Title: Arabidopsis thaliana Heavy metal-associated isoprenylated plant protein 26 (HIPP26)

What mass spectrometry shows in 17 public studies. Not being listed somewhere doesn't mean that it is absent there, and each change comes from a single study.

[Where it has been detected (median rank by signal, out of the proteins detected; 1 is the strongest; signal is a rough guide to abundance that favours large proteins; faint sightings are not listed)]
• seed	#1800 of 7800 (1 study)
• seedling	#2200 of 5400 (4 studies, 1900 to 4300)
• whole plant	#3200 of 10000 (1 study)
• leaf	#2000 of 3100 (3 studies, 1700 to 2700)
• shoot	#3500 of 6100 (2 studies, 2900 to 4200)
• root	#4200 of 6600 (3 studies, 3400 to 4400)

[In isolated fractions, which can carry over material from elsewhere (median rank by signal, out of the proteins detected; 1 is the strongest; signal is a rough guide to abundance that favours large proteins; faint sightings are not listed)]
• cultured cells, clathrin-coated vesicles	#840 of 3400 (1 study)
• seed, polysomes	#1100 of 5300 (1 study)
• seed, monosomes	#1600 of 5900 (1 study)

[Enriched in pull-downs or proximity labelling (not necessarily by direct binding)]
• anti-GFP pull-downs from nuclear extracts of induced inflorescences of Arabidopsis thaliana pSPL:SPL-GFP pAP1:AP1-GR ap1 cal plants at 9 days after induction vs nuclear extracts of induced inflorescences of Arabidopsis thaliana pSPL:SPL-GFP pAP1:AP1-GR ap1 cal plants at 9 days after induction | SPL-GFP anti-GFP pull-down vs input | 5.5x (n=4)
• anti-GFP pull-downs from rosettes of 5-week-old Arabidopsis thaliana Col-0 plants | FER-GFP pull-down vs Lti6b-GFP pull-down, both Silwet mock treated | quantified only in FER Silwet (n=4)